== Homo sapiens RDH5 Retinol dehydrogenase 5 [Q92781] ==

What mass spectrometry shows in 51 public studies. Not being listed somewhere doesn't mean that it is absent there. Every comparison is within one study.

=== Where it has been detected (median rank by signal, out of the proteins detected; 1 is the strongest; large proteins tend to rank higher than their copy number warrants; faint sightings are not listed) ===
- adipocytes; #350 of 3700 (2 studies, 210 to 490)
- subcutaneous adipose tissue; #400 of 3900 (3 studies, 380 to 650)
- visceral adipose tissue; #660 of 2400 (2 studies, 410 to 920)
- jejunal enteroids; #1500 of 6700 (1 study)
- thoracic aorta; #1500 of 6800 (1 study)
- breast; #1300 of 5000 (2 studies, 1100 to 1500)
- retinal pigment epithelium; #1700 of 7100 (1 study)
- temporal artery; #1400 of 4200 (1 study)
- HepaRG cells; #1200 of 2200 (3 studies, 1100 to 1400)
- cultured adipocytes; #2000 of 6000 (1 study)
- brown adipocytes; #1500 of 3100 (1 study)
- hepatocytes; #2000 of 4300 (4 studies, 1600 to 2100)
- soleus muscle; #2700 of 5800 (1 study)
- primary hepatocytes; #2700 of 5400 (2 studies)
- synovial membrane; #3200 of 7000 (1 study)
- myotubes; #2600 of 4800 (1 study)
- jejunal enterocytes; #3000 of 6200 (1 study)
- iPSC-derived retinal pigment epithelium; #3500 of 7600 (1 study)
- liver; #3100 of 5300 (9 studies, middle half 2400 to 3200)
- liver spheroids; #3300 of 5900 (1 study)
- synovial fibroblasts; #4000 of 6000 (1 study)
- enteroids; #4200 of 6300 (1 study)
- ARPE-19 cells; #5100 of 8300 (1 study)

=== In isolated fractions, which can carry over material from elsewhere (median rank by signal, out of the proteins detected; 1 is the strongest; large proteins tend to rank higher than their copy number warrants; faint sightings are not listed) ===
- retinal pigment epithelium, mitochondria-enriched fraction; #33 of 4100 (1 study)
- retina, RIPA buffer extract; #200 of 4600 (1 study)
- adipocytes, extracellular vesicles; #100 of 920 (1 study)
- breast adipose tissue, extracellular vesicles; #620 of 2300 (1 study)
- retina, lysis buffer extract; #980 of 4400 (1 study)

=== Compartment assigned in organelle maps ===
- endoplasmic reticulum; liver

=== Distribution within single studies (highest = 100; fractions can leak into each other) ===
- hepatocytes 100, Kupffer cells 4
- adipocytes 100, white adipose tissue 68, stromal vascular fraction 20

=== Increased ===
- rosiglitazone vs solvent control, in adipocytes differentiated in culture from stromal vascular fraction cells of human subcutaneous adipose tissue: 24x (n=7)
- differentiation day 1 (24 h) vs proliferating myoblasts (day -1), in immortalized human KM155C25 skeletal muscle satellite cells: 1.6x (n=3)
- differentiation day 2 (48 h) vs proliferating myoblasts (day -1), in immortalized human KM155C25 skeletal muscle satellite cells: 1.8x (n=3)
- differentiation day 3 (72 h) vs proliferating myoblasts (day -1), in immortalized human KM155C25 skeletal muscle satellite cells: 2.9x (n=3)
- differentiation day 4 (96 h) vs proliferating myoblasts (day -1), in immortalized human KM155C25 skeletal muscle satellite cells: 4.9x (n=3)
- day 10 vs day 1 of differentiation, with IGF1, in primary human myotubes differentiated in culture from skeletal muscle myoblasts in serum-free medium: 1.5x (n=4)
- rosiglitazone vs DMSO (8 days), in in vitro differentiated human SGBS adipocytes: 1.9x (n=3)
- 10 µM TBBPA vs DMSO (8 days), in in vitro differentiated human SGBS adipocytes: 1.9x (n=4)
- 10 µM TBBPS vs DMSO (8 days), in in vitro differentiated human SGBS adipocytes: 1.5x (n=4)
- 10 µM TCBPA vs DMSO (8 days), in in vitro differentiated human SGBS adipocytes: 2.4x (n=4)
- 10 µM TCBPS vs DMSO (8 days), in in vitro differentiated human SGBS adipocytes: 2x (n=4)

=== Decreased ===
- triple-negative breast tumor vs matched adjacent non-tumor tissue, in surgically resected breast tissue from patients with triple-negative breast cancer: 30x (n=9)
- iPSC 201B7 vs parental dermal fibroblasts, in human induced pluripotent stem cells 201B7 vs human dermal fibroblasts HDF1388 in culture: 72x (n=3)
- basal-out suspension culture vs Matrigel culture, both in differentiation medium for 6 days, in human jejunal enteroids derived from adult stem cells: 44x (n=4)
- apical-out suspension culture vs Matrigel culture, both in differentiation medium for 6 days, in human jejunal enteroids derived from adult stem cells: 3.3x (n=4)
- hepatocellular carcinoma tumor vs adjacent non-tumor tissue, in liver tissue from patients with hepatocellular carcinoma: 3.4x (n=124)
- lymphocyte-rich hepatocellular carcinoma vs adjacent normal tissue, in formalin-fixed paraffin-embedded liver tissue from patients with hepatocellular carcinoma: 1.6x (n=13)
- doxycycline-induced expanded PABPN1 (Ala16) vs vehicle, in cytosolic fraction of human MB135 myoblasts with inducible PABPN1 Ala16: 2.1x (n=3)
- doxycycline-induced expanded PABPN1 (Ala16) vs vehicle, in soluble nuclear fraction of human MB135 myoblasts with inducible PABPN1 Ala16: 3.1x (n=3)
- 48 h after enzymatic dissociation vs undissociated monolayer, in human induced pluripotent stem cell-derived retinal pigment epithelium monolayers: 1.9x (n=3)

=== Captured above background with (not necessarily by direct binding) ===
- 673A-Ald probe pull-down vs DMSO no-probe control, in streptavidin pull-downs from human cells with doxycycline-induced NRAS Q61R expression after 14 days of senescence induction: quantified only in 673A-Ald probe (n=4)

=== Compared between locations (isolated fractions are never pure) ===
- adipocyte-fraction EVs vs stromal vascular fraction EVs, in Homo sapiens extracellular vesicles: 90x higher (n=11)
- primary adipocytes vs stromal vascular fraction, in Homo sapiens: 4.5x higher (n=7)
- hepatic stellate cells vs hepatocytes, in Homo sapiens: quantified only in Hepatocytes (n=3)
- liver sinusoidal endothelial cells vs hepatocytes, in Homo sapiens: quantified only in Hepatocytes (n=3)
- whole adipose tissue vs stromal vascular fraction, in Homo sapiens: 3.3x higher (n=7)